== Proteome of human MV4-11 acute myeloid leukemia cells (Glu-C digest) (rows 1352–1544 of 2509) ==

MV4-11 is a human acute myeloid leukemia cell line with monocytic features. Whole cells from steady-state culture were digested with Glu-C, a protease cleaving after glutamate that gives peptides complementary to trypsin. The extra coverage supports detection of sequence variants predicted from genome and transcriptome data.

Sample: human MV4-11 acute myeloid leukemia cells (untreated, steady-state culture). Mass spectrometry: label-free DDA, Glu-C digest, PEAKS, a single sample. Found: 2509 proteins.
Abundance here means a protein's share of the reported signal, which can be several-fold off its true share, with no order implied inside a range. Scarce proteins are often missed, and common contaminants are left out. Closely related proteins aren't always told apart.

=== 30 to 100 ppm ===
gene	description
ACSF3	Malonate--CoA ligase ACSF3, mitochondrial
ACSS2	Acetyl-coenzyme A synthetase, cytoplasmic
ACTR1A	Alpha-centractin
ACY1	Aminoacylase-1
ADNP	Activity-dependent neuroprotector homeobox protein
ADSL	Adenylosuccinate lyase
ALDOC	Fructose-bisphosphate aldolase C
APLP2	Amyloid beta precursor like protein 2
APPL1	DCC-interacting protein 13-alpha
ASAP1	Arf-GAP with SH3 domain, ANK repeat and PH domain-containing protein 1
ATL3	Atlastin-3
ATXN10	Ataxin-10
ATXN2	Ataxin-2
BCL7C	B-cell CLL/lymphoma 7 protein family member C
BRD3	Bromodomain-containing protein 3
C16orf54	Transmembrane protein C16orf54
CASP1	Caspase-1
CBL	E3 ubiquitin-protein ligase CBL
CD151	CD151 antigen
CD2AP	CD2-associated protein
CDK2	Cyclin-dependent kinase 2
CDS2	Phosphatidate cytidylyltransferase 2
CEBPZ	CCAAT/enhancer-binding protein zeta
CHI3L1	Chitinase-3-like protein 1
CISD2	CDGSH iron-sulfur domain-containing protein 2
CKB	Creatine kinase B-type
COQ3	Ubiquinone biosynthesis O-methyltransferase, mitochondrial
CORO1B	Coronin-1B
CORO1C	Coronin-1C
CSTF1	Cleavage stimulation factor subunit 1
CYBA	Cytochrome b-245 light chain
DCK	Deoxycytidine kinase
DCTD	Deoxycytidylate deaminase
DCUN1D1	DCN1-like protein 1
DDOST	Dolichyl-diphosphooligosaccharide--protein glycosyltransferase 48 kDa subunit
DDX55	ATP-dependent RNA helicase DDX55
DHX15	ATP-dependent RNA helicase DHX15
DHX16	Pre-mRNA-splicing factor ATP-dependent RNA helicase DHX16
DOCK2	Dedicator of cytokinesis protein 2
DRAP1	Dr1-associated corepressor
DTD1	D-aminoacyl-tRNA deacylase 1
EAPP	E2F-associated phosphoprotein
EBAG9	Receptor-binding cancer antigen expressed on SiSo cells
EHMT1	Histone-lysine N-methyltransferase EHMT1
EIF4EBP1	Eukaryotic translation initiation factor 4E-binding protein 1
ELOC	Elongin-C
EMD	Emerin
ETHE1	Persulfide dioxygenase ETHE1, mitochondrial
EXOSC3	Exosome complex component RRP40
FAM91A1	Protein FAM91A1
FARSB	Phenylalanine--tRNA ligase beta subunit
GALM	Galactose mutarotase
GGH	Gamma-glutamyl hydrolase
GON7	EKC/KEOPS complex subunit GON7
GOPC	Golgi-associated PDZ and coiled-coil motif-containing protein
GPKOW	G-patch domain and KOW motifs-containing protein
GTF2E1	General transcription factor IIE subunit 1
HADHB	Trifunctional enzyme subunit beta, mitochondrial
HAT1	Histone acetyltransferase type B catalytic subunit
HAUS6	HAUS augmin-like complex subunit 6
HDDC2	5'-deoxynucleotidase HDDC2
HSD17B8	(3R)-3-hydroxyacyl-CoA dehydrogenase
HTATSF1	17S U2 SnRNP complex component HTATSF1
IDH3A	Isocitrate dehydrogenase [NAD] subunit alpha, mitochondrial
IDH3G	Isocitrate dehydrogenase [NAD] subunit gamma, mitochondrial
IKZF1	DNA-binding protein Ikaros
IMMT	MICOS complex subunit MIC60
ISOC1	Isochorismatase domain-containing protein 1
KBTBD11	Kelch repeat and BTB domain-containing protein 11
KPNA2	Importin subunit alpha-1
KRR1	KRR1 small subunit processome component homolog
KYAT3	Kynurenine--oxoglutarate transaminase 3
LANCL2	LanC-like protein 2
LIMD2	LIM domain-containing protein 2
LYPLA2	Acyl-protein thioesterase 2
MDN1	Midasin
MECP2	Methyl-CpG-binding protein 2
MED17	Mediator of RNA polymerase II transcription subunit 17
MEF2D	Myocyte-specific enhancer factor 2D
MFAP1	Microfibrillar-associated protein 1
MGRN1	E3 ubiquitin-protein ligase MGRN1
MILR1	Allergin-1
MORC3	MORC family CW-type zinc finger protein 3
MRPL16	Large ribosomal subunit protein uL16m
MRPL32	Large ribosomal subunit protein bL32m
MRPL47	Large ribosomal subunit protein uL29m
MRPS16	Small ribosomal subunit protein bS16m
MRPS22	Small ribosomal subunit protein mS22
MRPS5	Small ribosomal subunit protein uS5m
MRPS6	Small ribosomal subunit protein bS6m
MX2	Interferon-induced GTP-binding protein Mx2
NAPRT	Nicotinate phosphoribosyltransferase
NDUFS2	NADH dehydrogenase [ubiquinone] iron-sulfur protein 2, mitochondrial
NMD3	60S ribosomal export protein NMD3
NR3C2	Mineralocorticoid receptor
OSBP	Oxysterol-binding protein 1
OSGEP	tRNA N6-adenosine threonylcarbamoyltransferase
PAFAH1B1	Platelet-activating factor acetylhydrolase IB subunit beta
PBDC1	Protein PBDC1
PDCD10	Programmed cell death protein 10
PDHB	Pyruvate dehydrogenase E1 component subunit beta, mitochondrial
PDHX	Pyruvate dehydrogenase protein X component, mitochondrial
PEA15	Astrocytic phosphoprotein PEA-15
PELP1	Proline-, glutamic acid- and leucine-rich protein 1
PEX3	Peroxisomal biogenesis factor 3
PIH1D1	PIH1 domain-containing protein 1
PITRM1	Presequence protease, mitochondrial
PLAA	Phospholipase A-2-activating protein
PLCB2	1-phosphatidylinositol 4,5-bisphosphate phosphodiesterase beta-2
PMPCB	Mitochondrial-processing peptidase subunit beta
PNKP	Bifunctional polynucleotide phosphatase/kinase
PNO1	RNA-binding protein PNO1
POLDIP2	Polymerase delta-interacting protein 2
POLR1A	DNA-directed RNA polymerase I subunit RPA1
POLR2B	DNA-directed RNA polymerase II subunit RPB2
PPP1CB	Serine/threonine-protein phosphatase PP1-beta catalytic subunit
PPP1R18	Phostensin
PPP2R5D	Serine/threonine-protein phosphatase 2A 56 kDa regulatory subunit delta isoform
PPP4C	Serine/threonine-protein phosphatase 4 catalytic subunit
PPP4R1	Serine/threonine-protein phosphatase 4 regulatory subunit 1
PPP4R2	Serine/threonine-protein phosphatase 4 regulatory subunit 2
PQBP1	Polyglutamine-binding protein 1
PREP	Prolyl endopeptidase
PRPF4	U4/U6 small nuclear ribonucleoprotein Prp4
PSMD9	26S proteasome non-ATPase regulatory subunit 9
PTPRJ	Receptor-type tyrosine-protein phosphatase eta
PUS1	Pseudouridylate synthase 1 homolog
PUS7	Pseudouridylate synthase 7 homolog
PYGL	Glycogen phosphorylase, liver form
RAB1A	Ras-related protein Rab-1A
RAB32	Ras-related protein Rab-32
RAP1A	Ras-related protein Rap-1A
RASAL3	RAS protein activator like-3
RASSF2	Ras association domain-containing protein 2
RB1CC1	RB1-inducible coiled-coil protein 1
RCN2	Reticulocalbin-2
RCOR1	REST corepressor 1
REPS1	RalBP1-associated Eps domain-containing protein 1
RHOG	Rho-related GTP-binding protein RhoG
RIMOC1	RAB7A-interacting MON1-CCZ1 complex subunit 1
RIOX1	Ribosomal oxygenase 1
RNF114	E3 ubiquitin-protein ligase RNF114
ROCK1	Rho-associated protein kinase 1
RPRD1B	Regulation of nuclear pre-mRNA domain-containing protein 1B
RRP1	Ribosomal RNA processing protein 1 homolog A
SAAL1	Protein SAAL1
SACM1L	Phosphatidylinositol-3-phosphatase SAC1
SART1	U4/U6.U5 tri-snRNP-associated protein 1
SCAF8	SR-related and CTD-associated factor 8
SERPINB6	Serpin B6
SLC29A1	Equilibrative nucleoside transporter 1
SLC4A1AP	Kanadaptin
SMAP	Small acidic protein
SMARCA4	SWI/SNF-related matrix-associated actin-dependent regulator of chromatin subfamily A member 4
SMARCB1	SWI/SNF-related matrix-associated actin-dependent regulator of chromatin subfamily B member 1
SNRNP40	U5 small nuclear ribonucleoprotein 40 kDa protein
SORD	Sorbitol dehydrogenase
SPAG7	Sperm-associated antigen 7
SPEN	Msx2-interacting protein
SRM	Spermidine synthase
SSU72	RNA polymerase II subunit A C-terminal domain phosphatase SSU72
STAG2	Cohesin subunit SA-2
STAM2	Signal transducing adapter molecule 2
STAMBP	STAM-binding protein
STK4	Serine/threonine-protein kinase 4
STUB1	E3 ubiquitin-protein ligase CHIP
SYNGR2	Synaptogyrin-2
TAF10	Transcription initiation factor TFIID subunit 10
TEX264	Testis-expressed protein 264
TFEB	Transcription factor EB
TRAF2	TNF receptor-associated factor 2
TRIM65	E3 ubiquitin-protein ligase TRIM65
TRMT1L	tRNA (guanine(27)-N(2))-dimethyltransferase
TRNT1	CCA tRNA nucleotidyltransferase 1, mitochondrial
TSN	Translin
TST	Thiosulfate sulfurtransferase
TTC4	Tetratricopeptide repeat protein 4
TUBB6	Tubulin beta-6 chain
TUT1	Speckle targeted PIP5K1A-regulated poly(A) polymerase
TXNL4B	Thioredoxin-like protein 4B
TYROBP	TYRO protein tyrosine kinase-binding protein
UBA6	Ubiquitin-like modifier-activating enzyme 6
UBE2V2	Ubiquitin-conjugating enzyme E2 variant 2
UFC1	Ubiquitin-fold modifier-conjugating enzyme 1
UFL1	E3 UFM1-protein ligase 1
VPS37B	Vacuolar protein sorting-associated protein 37B
WARS2	Tryptophan--tRNA ligase, mitochondrial
WDR43	WD repeat-containing protein 43
YARS2	Tyrosine--tRNA ligase, mitochondrial
ZBTB11	Zinc finger and BTB domain-containing protein 11
ZMPSTE24	CAAX prenyl protease 1 homolog
ZNF598	E3 ubiquitin-protein ligase ZNF598
ZRANB2	Zinc finger Ran-binding domain-containing protein 2